Title: Mouse aorta proteome after inducible smooth-muscle Srf deletion

Serum response factor (SRF) is a transcription factor that, together with myocardin, controls smooth muscle contractile genes such as myosin light chain kinase and smooth muscle gamma-actin. Srf was deleted in arterial smooth muscle of young mice using a tamoxifen-inducible Itga8-CreERT2 driver. Whole aortas were collected 16 weeks after tamoxifen and compared with those of tamoxifen-treated Cre-negative littermates.

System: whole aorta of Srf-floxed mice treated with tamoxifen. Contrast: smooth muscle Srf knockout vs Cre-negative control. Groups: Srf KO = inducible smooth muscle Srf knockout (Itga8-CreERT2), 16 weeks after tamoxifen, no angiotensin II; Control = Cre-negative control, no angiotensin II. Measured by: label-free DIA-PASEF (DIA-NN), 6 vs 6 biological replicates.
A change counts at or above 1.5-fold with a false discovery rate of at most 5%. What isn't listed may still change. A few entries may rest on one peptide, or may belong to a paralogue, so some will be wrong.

Of 4475 proteins tested, 131 were higher and 126 lower in “Srf KO” than in “Control”.

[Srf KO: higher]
Gene	Name	Fold	q
Serpine1	Plasminogen activator inhibitor 1	4.4-fold	1e-05
Lypd8l	EP1	3.5-fold	2e-05
Tnc	Tenascin	2.9-fold	3e-05
Flnb	Filamin-B	2.9-fold	1e-05
Tpm3	Tropomyosin alpha-3 chain	2.6-fold	2e-05
Fbln7	Fibulin-7	2.6-fold	4e-05
Cep72	Centrosomal protein of 72 kDa	2.6-fold	0.01
Tpm4	Tropomyosin alpha-4 chain	2.5-fold	0.0001
Ano1	Anoctamin-1	2.5-fold	0.001
Itm2c	Integral membrane protein 2C	2.5-fold	0.005
Acan	Aggrecan core protein	2.5-fold	2e-05
C1qtnf7	Complement C1q tumor necrosis factor-related protein 7	2.4-fold	0.006
Serpine2	Glia-derived nexin	2.4-fold	1e-05
Pls1	Plastin-1	2.3-fold	7e-05
Cryz	Quinone oxidoreductase	2.3-fold	4e-05
Sphkap	A-kinase anchor protein SPHKAP	2.3-fold	0.04
Sncg	Gamma-synuclein	2.3-fold	3e-05
Cst3	Cystatin-C	2.3-fold	0.001
Nefm	Neurofilament medium polypeptide	2.2-fold	0.02
Itm2b	Integral membrane protein 2B	2.2-fold	0.01
Limch1	LIM and calponin homology domains-containing protein 1	2.2-fold	8e-05
Ccdc80	Coiled-coil domain-containing protein 80	2.2-fold	2e-05
Arhgef10	Rho guanine nucleotide exchange factor 10	2.2-fold	0.02
Gabarapl1	Gamma-aminobutyric acid receptor-associated protein-like 1	2.2-fold	0.001
Magoh/Magohb	Protein mago nashi homolog	2.2-fold	0.05
Pls3	Plastin-3	2.2-fold	1e-05
Mindy1	Ubiquitin carboxyl-terminal hydrolase MINDY-1	2.2-fold	0.03
Txndc12	Thioredoxin domain-containing protein 12	2.2-fold	3e-05
Lox	Protein-lysine 6-oxidase	2.1-fold	4e-05
Adss1	Adenylosuccinate synthetase isozyme 1	2.1-fold	0.0006
Twsg1	Twisted gastrulation protein homolog 1	2.1-fold	0.04
Ggh	Gamma-glutamyl hydrolase	2-fold	0.04
Tpst1	Protein-tyrosine sulfotransferase 1	2-fold	0.006
Myh10	Myosin-10	2-fold	3e-05
Cdkn2b	Cyclin-dependent kinase 4 inhibitor B	2-fold	0.05
C1qtnf5	Complement C1q tumor necrosis factor-related protein 5	2-fold	0.002
Kank4	KN motif and ankyrin repeat domain-containing protein 4	2-fold	0.0001
Hexa	Beta-hexosaminidase subunit alpha	2-fold	0.0007
Retn	Resistin	1.9-fold	0.01
Bcas2	Pre-mRNA-splicing factor SPF27	1.9-fold	0.001
Nop10	H/ACA ribonucleoprotein complex subunit 3	1.9-fold	0.04
Ogfod3	2-oxoglutarate and iron-dependent oxygenase domain-containing protein 3	1.9-fold	0.002
Myh9	Myosin-9	1.9-fold	0.001
Ighg2c	Isoform of F6TQW2, Immunoglobulin heavy constant gamma 2C	1.9-fold	0.01
Mgst1	Microsomal glutathione S-transferase 1	1.9-fold	0.001
Pdgfd	Platelet-derived growth factor D	1.9-fold	0.004
Mrc2	C-type mannose receptor 2	1.9-fold	4e-05
Zbtb20	Zinc finger and BTB domain-containing protein 20	1.9-fold	0.004
Hmox1	Heme oxygenase 1	1.9-fold	0.002
Adamtsl5	ADAMTS-like 5	1.9-fold	0.0005
Tmed2	Transmembrane emp24 domain-containing protein 2	1.9-fold	0.0006
Gask1b	Golgi-associated kinase 1B	1.9-fold	0.01
Cd81	CD81 antigen	1.8-fold	0.03
Lcp1	Plastin-2	1.8-fold	0.0002
Col15a1	Collagen alpha-1(XV) chain	1.8-fold	6e-05
Lasp1	LIM and SH3 domain protein 1	1.8-fold	0.008
Hmgb3	High mobility group protein B3	1.8-fold	0.04
Atp1a4	Sodium/potassium-transporting ATPase subunit alpha-4	1.8-fold	0.01
Snrpe	Small nuclear ribonucleoprotein E	1.8-fold	0.004
Lgals3	Galectin-3	1.8-fold	8e-05
Mprip	Myosin phosphatase Rho-interacting protein	1.8-fold	0.0001
Fkbp3	Peptidyl-prolyl cis-trans isomerase FKBP3	1.8-fold	0.0006
Ntn4	Netrin-4	1.8-fold	0.003
Xpr1	Solute carrier family 53 member 1	1.8-fold	0.05
Birc6	Dual E2 ubiquitin-conjugating enzyme/E3 ubiquitin-protein ligase BIRC6	1.8-fold	0.02
Fbln5	Fibulin-5	1.7-fold	6e-05
Ndufa11	NADH dehydrogenase [ubiquinone] 1 alpha subcomplex subunit 11	1.7-fold	0.02
Tp53bp1	TP53-binding protein 1	1.7-fold	0.03
Aebp1	Adipocyte enhancer-binding protein 1	1.7-fold	3e-05
Cdc40	Pre-mRNA-processing factor 17	1.7-fold	0.01
Lgmn	Legumain	1.7-fold	0.004
Hnrnph2	Heterogeneous nuclear ribonucleoprotein H2	1.7-fold	0.003
Map1a	Microtubule-associated protein 1A	1.7-fold	4e-05
Gosr1	Golgi SNAP receptor complex member 1	1.7-fold	0.01
Mmrn2	Multimerin-2	1.7-fold	0.02
Entpd5	Ectonucleoside triphosphate diphosphohydrolase 5	1.7-fold	0.01
Septin4	Septin-4	1.7-fold	0.002
Itga7	Integrin alpha-7	1.7-fold	3e-05
Trip6	Thyroid receptor-interacting protein 6	1.7-fold	0.0002
Cuta	Protein CutA	1.7-fold	0.0001
Acat2	Acetyl-CoA acetyltransferase, cytosolic	1.7-fold	0.002
Rrad	GTP-binding protein RAD	1.6-fold	0.001
Tmbim1	Protein lifeguard 3	1.6-fold	0.05
Cp	Ceruloplasmin	1.6-fold	0.0002
Psmb6	Proteasome subunit beta type-6	1.6-fold	0.02
Ufsp2	Ufm1-specific protease 2	1.6-fold	0.02
Ecm2	Extracellular matrix protein 2	1.6-fold	0.002
Lyz2	Lysozyme C-2	1.6-fold	0.04
Prrc1	Protein PRRC1	1.6-fold	0.006
Nherf2	Na(+)/H(+) exchange regulatory cofactor NHE-RF2	1.6-fold	0.01
Qki	KH domain-containing RNA-binding protein QKI	1.6-fold	0.04
Ccdc141	Coiled-coil domain-containing protein 141	1.6-fold	0.0004
Fkbp10	Peptidyl-prolyl cis-trans isomerase FKBP10	1.6-fold	0.0006
Ifitm3	Interferon-induced transmembrane protein 3	1.6-fold	0.04
Wdr5	WD repeat-containing protein 5	1.6-fold	0.002
Sulf1	Extracellular sulfatase Sulf-1	1.6-fold	0.001
Dnajc2	DnaJ homolog subfamily C member 2	1.6-fold	0.01
Scfd2	Sec1 family domain-containing protein 2	1.6-fold	0.003
Tor1aip1	Torsin-1A-interacting protein 1	1.6-fold	0.004
Nme1	Nucleoside diphosphate kinase A	1.6-fold	0.003
Dnajc5	DnaJ homolog subfamily C member 5	1.6-fold	0.02
Col6a6	Collagen alpha-6(VI) chain	1.6-fold	0.005
Ndrg1	Protein NDRG1	1.6-fold	0.001
Fkbp2	Peptidyl-prolyl cis-trans isomerase FKBP2	1.6-fold	0.005
Gstm7	Glutathione S-transferase Mu 7	1.6-fold	0.005
Pycr3	Pyrroline-5-carboxylate reductase 3	1.6-fold	0.002
Ecm1	Extracellular matrix protein 1	1.6-fold	0.0007
Ccnb3	G2/mitotic-specific cyclin-B3	1.6-fold	0.01
Rac2	Ras-related C3 botulinum toxin substrate 2	1.6-fold	0.02
Gmpr2	GMP reductase 2	1.6-fold	0.007
Smarcd2	SWI/SNF-related matrix-associated actin-dependent regulator of chromatin subfamily D member 2	1.6-fold	0.04
Ppic	Peptidyl-prolyl cis-trans isomerase C	1.6-fold	0.0006
Psme3	Proteasome activator complex subunit 3	1.6-fold	0.003
Lmcd1	LIM and cysteine-rich domains protein 1	1.5-fold	0.0005
Ccdc124	Coiled-coil domain-containing protein 124	1.5-fold	0.02
Abcb1b/Abcb1a	ATP-dependent translocase ABCB1	1.5-fold	0.01
Siglec1	Sialoadhesin	1.5-fold	0.008
Lamtor1	Ragulator complex protein LAMTOR1	1.5-fold	0.05
Rab1a	Ras-related protein Rab-1A	1.5-fold	0.02
Xrcc6	X-ray repair cross-complementing protein 6	1.5-fold	0.01
Atp1b2	Sodium/potassium-transporting ATPase subunit beta-2	1.5-fold	0.007
Gas6	Growth arrest-specific protein 6	1.5-fold	0.004
Itgb5	Integrin beta-5	1.5-fold	0.0004
Srpx2	Sushi repeat-containing protein SRPX2	1.5-fold	0.007
Rnase4	Ribonuclease 4	1.5-fold	0.004
Olfml2a	Olfactomedin-like protein 2A	1.5-fold	0.01
Itgbl1	Integrin beta-like protein 1	1.5-fold	0.02
Fkbp9	Peptidyl-prolyl cis-trans isomerase FKBP9	1.5-fold	0.001
Cox6a1	Cytochrome c oxidase subunit 6A1, mitochondrial	1.5-fold	0.04
Adpgk	ADP-dependent glucokinase	1.5-fold	0.005
Cryzl2	Quinone oxidoreductase-like protein 2	1.5-fold	0.01

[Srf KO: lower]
Symbol	Name	Fold	q
Lrig2	Leucine-rich repeats and immunoglobulin-like domains protein 2	3.5-fold	0.003
mt-Co3	Cytochrome c oxidase subunit 3	3.3-fold	0.03
Msrb1	Methionine-R-sulfoxide reductase B1	3.2-fold	0.003
1520401A03Rik	RIKEN cDNA 1520401A03 gene	3.1-fold	0.0003
Setd1a/Setd1b	Histone-lysine N-methyltransferase SETD1A	3-fold	0.04
Mkln1	Muskelin	3-fold	0.02
Stum	Isoform of Q0VBF8, Protein stum homolog	2.8-fold	0.0008
Myh14	Myosin-14	2.6-fold	0.009
Ptms	Parathymosin	2.5-fold	0.003
Mif	Macrophage migration inhibitory factor	2.5-fold	0.01
Pdlim4	PDZ and LIM domain protein 4	2.5-fold	5e-05
Gamt	Guanidinoacetate N-methyltransferase	2.5-fold	0.02
Hck	Tyrosine-protein kinase HCK	2.5-fold	0.01
Tsr2	Pre-rRNA-processing protein TSR2 homolog	2.4-fold	0.02
Tut7	Terminal uridylyltransferase 7	2.3-fold	0.006
Cbx7	Chromobox protein homolog 7	2.3-fold	0.002
Cbr2	Carbonyl reductase [NADPH] 2	2.3-fold	0.01
Emb	Embigin	2.3-fold	0.001
Bdh1	D-beta-hydroxybutyrate dehydrogenase, mitochondrial	2.2-fold	0.009
Apof	Apolipoprotein F	2.1-fold	0.0006
Igkv10-96	Immunoglobulin kappa variable 10-96	2.1-fold	0.02
Usp21	Ubiquitin carboxyl-terminal hydrolase 21	2.1-fold	0.03
Hmgcs2	Hydroxymethylglutaryl-CoA synthase, mitochondrial	2.1-fold	0.003
Tsc22d1	TSC22 domain family protein 1	2.1-fold	0.005
Sh3d21	SH3 domain-containing protein 21	2.1-fold	0.02
Atf7	Cyclic AMP-dependent transcription factor ATF-7	2.1-fold	0.0004
Sparcl1	SPARC-like protein 1	2.1-fold	0.0004
Tppp3	Tubulin polymerization-promoting protein family member 3	2-fold	4e-05
Tbck	TBC domain-containing protein kinase-like protein	2-fold	0.002
Aspm	Abnormal spindle-like microcephaly-associated protein homolog	2-fold	0.003
Myl9	Myosin regulatory light polypeptide 9	1.9-fold	0.0004
Cnn2	Calponin-2	1.9-fold	4e-05
Aoc3	Amine oxidase [copper-containing] 3	1.9-fold	0.001
Tbc1d25	TBC1 domain family member 25	1.9-fold	0.003
Grcc10	Protein C10	1.9-fold	0.04
Pdk3	[Pyruvate dehydrogenase (acetyl-transferring)] kinase isozyme 3, mitochondrial	1.9-fold	0.0003
Uqcc1	Ubiquinol-cytochrome c reductase complex assembly factor 1	1.9-fold	0.03
Alpl	Alkaline phosphatase, tissue-nonspecific isozyme	1.9-fold	0.01
P2rx1	P2X purinoceptor 1	1.9-fold	0.006
Cstb	Cystatin-B	1.9-fold	0.03
Eef1akmt2	EEF1A lysine methyltransferase 2	1.9-fold	0.04
Ercc4	DNA repair endonuclease XPF	1.9-fold	0.04
Dtna	Dystrobrevin alpha	1.9-fold	0.0002
Camsap1	Calmodulin-regulated spectrin-associated protein 1	1.8-fold	0.05
Hs6st3	Heparan-sulfate 6-O-sulfotransferase 3	1.8-fold	0.02
Adcy5	Adenylate cyclase type 5	1.8-fold	0.0006
Mcam	Cell surface glycoprotein MUC18	1.8-fold	0.001
Tpm1	Tropomyosin alpha-1 chain	1.8-fold	2e-05
Hspb6	Heat shock protein beta-6	1.8-fold	0.01
Nqo1	NAD(P)H dehydrogenase [quinone] 1	1.8-fold	0.001
Kcnmb1	Calcium-activated potassium channel subunit beta-1	1.8-fold	0.02
Bicd1	Protein bicaudal D homolog 1	1.8-fold	0.003
Fez2	Fasciculation and elongation protein zeta-2	1.8-fold	0.04
Atl3	Atlastin-3	1.8-fold	0.02
Tgfbr3	Transforming growth factor beta receptor type 3	1.8-fold	0.03
Lama4	Laminin subunit alpha-4	1.8-fold	0.002
Slmap	Sarcolemmal membrane-associated protein	1.7-fold	0.0002
Eef2k	Eukaryotic elongation factor 2 kinase	1.7-fold	0.0008
Paip2b/Paip2	Polyadenylate-binding protein-interacting protein 2B	1.7-fold	0.01
Lmod1	Leiomodin-1	1.7-fold	0.002
Itgb3	Integrin beta-3	1.7-fold	0.03
Sync	Syncoilin	1.7-fold	0.01
Nt5e	5'-nucleotidase	1.7-fold	0.03
Pde6d	Retinal rod rhodopsin-sensitive cGMP 3',5'-cyclic phosphodiesterase subunit delta	1.7-fold	0.04
Synpo2	Synaptopodin-2	1.7-fold	0.002
Dmpk	Myotonin-protein kinase	1.7-fold	0.0008
Gpc6	Glypican-6	1.7-fold	0.0004
Cdh6	Cadherin-6	1.7-fold	0.04
Sdr39u1	Epimerase family protein SDR39U1	1.7-fold	0.01
Stk17b	Serine/threonine-protein kinase 17B	1.7-fold	0.01
Plcb4	1-phosphatidylinositol 4,5-bisphosphate phosphodiesterase	1.7-fold	0.001
Ppp1r2	Protein phosphatase inhibitor 2	1.7-fold	0.006
Dysf	Dysferlin	1.7-fold	0.0004
Ift25	Intraflagellar transport protein 25 homolog	1.7-fold	0.01
Dstn	Destrin	1.7-fold	0.0001
Nox4	NADPH oxidase 4	1.7-fold	0.01
Myh11	Myosin-11	1.7-fold	0.002
Myl4	Myosin light chain 4	1.7-fold	0.0004
Smarcb1	SWI/SNF-related matrix-associated actin-dependent regulator of chromatin subfamily B member 1	1.7-fold	0.04
Smtn	Smoothelin	1.7-fold	0.0004
Coro1c	Coronin-1C	1.7-fold	0.0004
Fam118a	Protein FAM118A	1.6-fold	0.02
Micu1	Calcium uptake protein 1, mitochondrial	1.6-fold	0.0005
Cd93	Complement component C1q receptor	1.6-fold	0.04
Mylk	Myosin light chain kinase, smooth muscle	1.6-fold	0.003
Pcdh7	Protocadherin 7	1.6-fold	0.0006
Afg1l	AFG1-like ATPase	1.6-fold	0.03
Wdr82	WD repeat-containing protein 82	1.6-fold	0.03
Itga8	Integrin alpha-8	1.6-fold	0.004
Cnn1	Calponin-1	1.6-fold	0.01
Speg	Striated muscle-specific serine/threonine-protein kinase	1.6-fold	0.003
Ppef1	Serine/threonine-protein phosphatase with EF-hands 1	1.6-fold	0.04
Filip1l	Filamin A-interacting protein 1-like	1.6-fold	0.0004
Ubr3	E3 ubiquitin-protein ligase UBR3	1.6-fold	0.02
Slc25a23	Mitochondrial adenyl nucleotide antiporter SLC25A23	1.6-fold	0.008
Mak	Serine/threonine-protein kinase MAK	1.6-fold	0.009
Cavin3	Caveolae-associated protein 3	1.6-fold	0.0002
Nudt9	ADP-ribose pyrophosphatase, mitochondrial	1.6-fold	0.02
Gk	Glycerol kinase	1.6-fold	0.0007
Reep5	Receptor expression-enhancing protein 5	1.6-fold	0.01
Camk2g	Calcium/calmodulin-dependent protein kinase type II subunit gamma	1.6-fold	0.0002
Ppp1r12b	Protein phosphatase 1 regulatory subunit 12B	1.6-fold	0.004
Itgb6	Integrin beta-6	1.6-fold	0.0001
Ckb	Creatine kinase B-type	1.6-fold	0.007
Pdcl3	Phosducin-like protein 3	1.6-fold	0.02
Mapkapk5	MAP kinase-activated protein kinase 5	1.6-fold	0.005
Hmgcl	Hydroxymethylglutaryl-CoA lyase, mitochondrial	1.6-fold	0.02
Sestd1	SEC14 domain and spectrin repeat-containing protein 1	1.6-fold	0.001
Gucy1a1	Guanylate cyclase soluble subunit alpha-1	1.6-fold	0.001
Tpm2	Tropomyosin beta chain	1.6-fold	0.002
Ube2d2	Ubiquitin-conjugating enzyme E2 D2	1.5-fold	0.005
Svil	Supervillin	1.5-fold	6e-05
Ppme1	Protein phosphatase methylesterase 1	1.5-fold	0.01
Rimbp2	RIMS-binding protein 2	1.5-fold	0.02
Septin9	Septin-9	1.5-fold	0.008
Npepl1	Probable aminopeptidase NPEPL1	1.5-fold	0.0002
Acta1	Actin, alpha skeletal muscle	1.5-fold	0.003
Ptgfrn	Prostaglandin F2 receptor negative regulator	1.5-fold	0.04
Tubb6	Tubulin beta-6 chain	1.5-fold	0.004
Rps6ka1	Ribosomal protein S6 kinase alpha-1	1.5-fold	0.03
Pdlim7	PDZ and LIM domain protein 7	1.5-fold	0.001
Fbxo6	F-box only protein 6	1.5-fold	0.02
Ntf3	Neurotrophin-3	1.5-fold	0.03
Unc45a	Protein unc-45 homolog A	1.5-fold	0.009
Kank2	KN motif and ankyrin repeat domain-containing protein 2	1.5-fold	0.0006
Dpysl4	Dihydropyrimidinase-related protein 4	1.5-fold	0.01

Smooth muscle contractile components fall, including myosin light chain kinase and Myh14, as does Pdlim4. Plasminogen activator inhibitor 1, glia-derived nexin (Serpine2), aggrecan and tenascin rise, a pattern associated with aortic matrix remodelling. The samples are whole aorta, so non-muscle layers and residual blood contribute to the proteome.